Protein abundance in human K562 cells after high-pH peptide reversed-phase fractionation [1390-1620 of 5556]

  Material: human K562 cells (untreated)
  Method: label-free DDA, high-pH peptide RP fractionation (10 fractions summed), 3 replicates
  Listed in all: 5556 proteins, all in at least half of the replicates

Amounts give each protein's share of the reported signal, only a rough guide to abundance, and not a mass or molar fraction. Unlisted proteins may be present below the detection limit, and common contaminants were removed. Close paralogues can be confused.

gene name,name,abundance (%)
CSTF2,Cleavage stimulation factor subunit 2,0.012
LSM3,U6 snRNA-associated Sm-like protein LSm3,0.012
GOLGA3,Golgin subfamily A member 3,0.012
LSS,Lanosterol synthase,0.012
DLST,"Dihydrolipoyllysine-residue succinyltransferase component of 2-oxoglutarate dehydrogenase complex, mitochondrial",0.012
MMUT,"Methylmalonyl-CoA mutase, mitochondrial",0.012
GATAD2B,Transcriptional repressor p66-beta,0.012
STAG2,Cohesin subunit SA-2,0.012
HIC2,Hypermethylated in cancer 2 protein,0.012
DDX50,ATP-dependent RNA helicase DDX50,0.012
NAPG,Gamma-soluble NSF attachment protein,0.012
BIRC6,Dual E2 ubiquitin-conjugating enzyme/E3 ubiquitin-protein ligase BIRC6,0.012
SUPV3L1,"ATP-dependent RNA helicase SUPV3L1, mitochondrial",0.012
RPN1,Dolichyl-diphosphooligosaccharide--protein glycosyltransferase subunit 1,0.012
GATD3B,"Putative glutamine amidotransferase-like class 1 domain-containing protein 3B, mitochondrial",0.012
EPS15L1,Epidermal growth factor receptor substrate 15-like 1,0.012
PPP1R8,Nuclear inhibitor of protein phosphatase 1,0.012
PPP4C,Serine/threonine-protein phosphatase 4 catalytic subunit,0.012
GTF3C5,General transcription factor 3C polypeptide 5,0.012
DPCD,Protein DPCD,0.012
PRKAR2A,cAMP-dependent protein kinase type II-alpha regulatory subunit,0.012
RHOT2,Mitochondrial Rho GTPase 2,0.012
ZC3H18,Zinc finger CCCH domain-containing protein 18,0.012
DOCK8,Dedicator of cytokinesis protein 8,0.012
TFAM,"Transcription factor A, mitochondrial",0.012
MCCC2,"Methylcrotonoyl-CoA carboxylase beta chain, mitochondrial",0.012
INTS13,Integrator complex subunit 13,0.012
SDF2L1,Stromal cell-derived factor 2-like protein 1,0.012
SYNE1,Nesprin-1,0.012
DARS2,"Aspartate--tRNA ligase, mitochondrial",0.012
PPWD1,Peptidylprolyl isomerase domain and WD repeat-containing protein 1,0.012
RBM19,Probable RNA-binding protein 19,0.012
CLTB,Clathrin light chain B,0.012
FASTKD2,"FAST kinase domain-containing protein 2, mitochondrial",0.012
EMG1,Ribosomal RNA small subunit methyltransferase NEP1,0.012
IMPDH1,Inosine-5'-monophosphate dehydrogenase 1,0.012
PPME1,Protein phosphatase methylesterase 1,0.012
UQCRH,"Cytochrome b-c1 complex subunit 6, mitochondrial",0.012
CDK2,Cyclin-dependent kinase 2,0.012
BAG2,BAG family molecular chaperone regulator 2,0.012
RPRD2,Regulation of nuclear pre-mRNA domain-containing protein 2,0.012
COLGALT1,Procollagen galactosyltransferase 1,0.012
PDHB,"Pyruvate dehydrogenase E1 component subunit beta, mitochondrial",0.012
CDK5,Cyclin-dependent kinase 5,0.012
ERI1,3'-5' exoribonuclease 1,0.012
DLGAP5,Disks large-associated protein 5,0.012
CLINT1,Clathrin interactor 1,0.012
UBA5,Ubiquitin-like modifier-activating enzyme 5,0.012
DHX36,ATP-dependent DNA/RNA helicase DHX36,0.012
PPA2,"Inorganic pyrophosphatase 2, mitochondrial",0.012
CTH,Cystathionine gamma-lyase,0.012
CDC42,Cell division control protein 42 homolog,0.012
NELFB,Negative elongation factor B,0.012
ARL8B,ADP-ribosylation factor-like protein 8B,0.011
TBL1XR1,F-box-like/WD repeat-containing protein TBL1XR1,0.011
AKR1A1,Aldo-keto reductase family 1 member A1,0.011
SLIRP,"SRA stem-loop-interacting RNA-binding protein, mitochondrial",0.011
CSK,Tyrosine-protein kinase CSK,0.011
SLC16A1,Monocarboxylate transporter 1,0.011
MRPS27,Small ribosomal subunit protein mS27,0.011
PCYT2,Ethanolamine-phosphate cytidylyltransferase,0.011
UFL1,E3 UFM1-protein ligase 1,0.011
ATP5F1D,"ATP synthase F(1) complex subunit delta, mitochondrial",0.011
PI4K2B,Phosphatidylinositol 4-kinase type 2-beta,0.011
MPHOSPH10,U3 small nucleolar ribonucleoprotein protein MPP10,0.011
GIGYF2,GRB10-interacting GYF protein 2,0.011
AARS2,"Alanine--tRNA ligase, mitochondrial",0.011
CCDC6,Coiled-coil domain-containing protein 6,0.011
PCM1,Pericentriolar material 1 protein,0.011
REXO2,"Oligoribonuclease, mitochondrial",0.011
GTF2B,Transcription initiation factor IIB,0.011
DCAF13,DDB1- and CUL4-associated factor 13,0.011
RPAP3,RNA polymerase II-associated protein 3,0.011
CTR9,RNA polymerase-associated protein CTR9 homolog,0.011
STAM,Signal transducing adapter molecule 1,0.011
EIF2B3,Translation initiation factor eIF2B subunit gamma,0.011
VRK1,Serine/threonine-protein kinase VRK1,0.011
HGH1,Protein HGH1 homolog,0.011
PTPN1,Tyrosine-protein phosphatase non-receptor type 1,0.011
COPS2,COP9 signalosome complex subunit 2,0.011
STRBP,Spermatid perinuclear RNA-binding protein,0.011
NBAS,NBAS subunit of NRZ tethering complex,0.011
RBM26,RNA-binding protein 26,0.011
RPL36AL,Ribosomal protein eL42-like,0.011
AKAP9,A-kinase anchor protein 9,0.011
SUCLG2,"Succinate--CoA ligase [GDP-forming] subunit beta, mitochondrial",0.011
PPP2R2A,Serine/threonine-protein phosphatase 2A 55 kDa regulatory subunit B alpha isoform,0.011
TOMM70,Mitochondrial import receptor subunit TOM70,0.011
EXOSC5,Exosome complex component RRP46,0.011
KIF22,Kinesin-like protein KIF22,0.011
TWF2,Twinfilin-2,0.011
BTK,Tyrosine-protein kinase BTK,0.011
TBCD,Tubulin-specific chaperone D,0.011
QPRT,Nicotinate-nucleotide pyrophosphorylase [carboxylating],0.011
EXOSC7,Exosome complex component RRP42,0.011
AAMP,Angio-associated migratory cell protein,0.011
GEMIN4,Gem-associated protein 4,0.011
NDUFB10,NADH dehydrogenase [ubiquinone] 1 beta subcomplex subunit 10,0.011
POLDIP3,Polymerase delta-interacting protein 3,0.011
CUTA,Protein CutA,0.011
DNAJC11,DnaJ homolog subfamily C member 11,0.011
ZRANB2,Zinc finger Ran-binding domain-containing protein 2,0.011
NES,Nestin,0.011
RPA3,Replication protein A 14 kDa subunit,0.011
TPM1,Tropomyosin alpha-1 chain,0.011
RAB5C,Ras-related protein Rab-5C,0.011
HADH,"Hydroxyacyl-coenzyme A dehydrogenase, mitochondrial",0.011
AKR7A2,Aflatoxin B1 aldehyde reductase member 2,0.011
RRP1B,Ribosomal RNA processing protein 1 homolog B,0.011
SBNO1,Protein strawberry notch homolog 1,0.011
MRPS31,Small ribosomal subunit protein mS31,0.011
AARSD1,Alanyl-tRNA editing protein Aarsd1,0.011
CDC16,Cell division cycle protein 16 homolog,0.011
CDC123,Translation initiation factor eIF2 assembly protein,0.011
BMP2K,BMP-2-inducible protein kinase,0.011
ERO1A,ERO1-like protein alpha,0.011
PUM3,Pumilio homolog 3,0.011
RECQL,ATP-dependent DNA helicase Q1,0.011
SCAF4,SR-related and CTD-associated factor 4,0.011
HDDC2,5'-deoxynucleotidase HDDC2,0.011
NUDCD1,NudC domain-containing protein 1,0.011
MAGEB1,Melanoma-associated antigen B1,0.011
PGM3,Phosphoacetylglucosamine mutase,0.011
ARHGAP6,Rho GTPase-activating protein 6,0.011
SMARCE1,SWI/SNF-related matrix-associated actin-dependent regulator of chromatin subfamily E member 1,0.011
OSBPL9,Oxysterol-binding protein-related protein 9,0.011
RAB1A,Ras-related protein Rab-1A,0.011
EIF4A2,Eukaryotic initiation factor 4A-II,0.011
ANKRD28,Serine/threonine-protein phosphatase 6 regulatory ankyrin repeat subunit A,0.011
FBXO38,F-box only protein 38,0.011
PIP4K2A,Phosphatidylinositol 5-phosphate 4-kinase type-2 alpha,0.011
SF3A2,Splicing factor 3A subunit 2,0.011
UTP20,Small subunit processome component 20 homolog,0.011
CEP350,Centrosome-associated protein 350,0.011
GTPBP1,GTP-binding protein 1,0.01
SRSF5,Serine/arginine-rich splicing factor 5,0.01
RBM15,RNA-binding protein 15,0.01
MAT2B,Methionine adenosyltransferase 2 subunit beta,0.01
LRRFIP1,Leucine-rich repeat flightless-interacting protein 1,0.01
MTIF2,"Translation initiation factor IF-2, mitochondrial",0.01
CARHSP1,Calcium-regulated heat-stable protein 1,0.01
SCYL1,N-terminal kinase-like protein,0.01
PNO1,RNA-binding protein PNO1,0.01
NOP2,28S rRNA (cytosine(4447)-C(5))-methyltransferase,0.01
TIPRL,TIP41-like protein,0.01
GPKOW,G-patch domain and KOW motifs-containing protein,0.01
ADRM1,Proteasomal ubiquitin receptor ADRM1,0.01
RRS1,Ribosome biogenesis regulatory protein homolog,0.01
ADD1,Alpha-adducin,0.01
HEXIM1,Protein HEXIM1,0.01
TSG101,Tumor susceptibility gene 101 protein,0.01
TOMM22,Mitochondrial import receptor subunit TOM22 homolog,0.01
KRR1,KRR1 small subunit processome component homolog,0.01
FAM50A,Protein FAM50A,0.01
NOA1,Nitric oxide-associated protein 1,0.01
TUBG1,Tubulin gamma-1 chain,0.01
DHFR,Dihydrofolate reductase,0.01
DYNC1I2,Cytoplasmic dynein 1 intermediate chain 2,0.01
MTDH,Protein LYRIC,0.01
PUM1,Pumilio homolog 1,0.01
MCTS1,Malignant T-cell-amplified sequence 1,0.01
GLS,"Glutaminase kidney isoform, mitochondrial",0.01
WTAP,Pre-mRNA-splicing regulator WTAP,0.01
H3-3A,Histone H3.3,0.01
PPP4R1,Serine/threonine-protein phosphatase 4 regulatory subunit 1,0.01
ATXN2,Ataxin-2,0.01
CDC42BPA,Serine/threonine-protein kinase MRCK alpha,0.01
ATP6V1C1,V-type proton ATPase subunit C 1,0.01
STARD7,"StAR-related lipid transfer protein 7, mitochondrial",0.01
SDF4,45 kDa calcium-binding protein,0.01
ERCC2,General transcription and DNA repair factor IIH helicase subunit XPD,0.01
WDR74,WD repeat-containing protein 74,0.01
FLOT1,Flotillin-1,0.01
ADD2,Beta-adducin,0.01
SUZ12,Polycomb protein SUZ12,0.01
NSUN5,28S rRNA (cytosine-C(5))-methyltransferase,0.01
QDPR,Dihydropteridine reductase,0.01
FANCD2,Fanconi anemia group D2 protein,0.01
ZFR,Zinc finger RNA-binding protein,0.01
NDUFAB1,"Acyl carrier protein, mitochondrial",0.01
PRDX4,Peroxiredoxin-4,0.01
EXOSC8,Exosome complex component RRP43,0.01
GGCT,Gamma-glutamylcyclotransferase,0.01
IPO9,Importin-9,0.01
CSTF1,Cleavage stimulation factor subunit 1,0.01
FECH,"Ferrochelatase, mitochondrial",0.01
DHX37,Probable ATP-dependent RNA helicase DHX37,0.0099
CZIB,CXXC motif containing zinc binding protein,0.0099
WNK1,Serine/threonine-protein kinase WNK1,0.0099
DFFA,DNA fragmentation factor subunit alpha,0.0099
NUBP2,Cytosolic Fe-S cluster assembly factor NUBP2,0.0099
TACO1,Translational activator of cytochrome c oxidase 1,0.0099
BLM,RecQ-like DNA helicase BLM,0.0099
TOMM40,Mitochondrial import receptor subunit TOM40 homolog,0.0099
RAE1,mRNA export factor RAE1,0.0098
RNMT,mRNA cap guanine-N(7) methyltransferase,0.0098
KIF2A,Kinesin-like protein KIF2A,0.0098
MTMR1,Phosphatidylinositol-3-phosphate phosphatase MTMR1,0.0098
EIF2B4,Translation initiation factor eIF2B subunit delta,0.0098
LIG3,DNA ligase 3,0.0098
CEP170,Centrosomal protein of 170 kDa,0.0098
PAXX,Protein PAXX,0.0098
ALDH16A1,Aldehyde dehydrogenase family 16 member A1,0.0098
SNRPF,Small nuclear ribonucleoprotein F,0.0097
NGDN,Neuroguidin,0.0097
AP3D1,AP-3 complex subunit delta-1,0.0097
SAMSN1,SAM domain-containing protein SAMSN-1,0.0097
NLE1,Notchless protein homolog 1,0.0097
EZH2,Histone-lysine N-methyltransferase EZH2,0.0097
SMAD2,Mothers against decapentaplegic homolog 2,0.0097
KIF20B,Kinesin-like protein KIF20B,0.0097
CNN2,Calponin-2,0.0097
EIF2B1,Translation initiation factor eIF2B subunit alpha,0.0097
TRA2A,Transformer-2 protein homolog alpha,0.0097
NOC2L,Nucleolar complex protein 2 homolog,0.0097
CTSC,Dipeptidyl peptidase 1,0.0097
GALE,UDP-glucose 4-epimerase,0.0097
PPP1R7,Protein phosphatase 1 regulatory subunit 7,0.0097
EIF1AX,"Eukaryotic translation initiation factor 1A, X-chromosomal",0.0097
BOLA2,BolA-like protein 2,0.0096
ARMC1,Armadillo repeat-containing protein 1,0.0096
PDCL3,Phosducin-like protein 3,0.0096
SMNDC1,Survival of motor neuron-related-splicing factor 30,0.0096
FAM120A,Constitutive coactivator of PPAR-gamma-like protein 1,0.0096
KIF4A,Chromosome-associated kinesin KIF4A,0.0096
CSNK2A2,Casein kinase II subunit alpha',0.0096
NTMT1,N-terminal Xaa-Pro-Lys N-methyltransferase 1,0.0096
PSME3IP1,PSME3-interacting protein,0.0096
RAB14,Ras-related protein Rab-14,0.0096
ATP5PB,"ATP synthase peripheral stalk subunit b, mitochondrial",0.0096
MAP1A,Microtubule-associated protein 1A,0.0096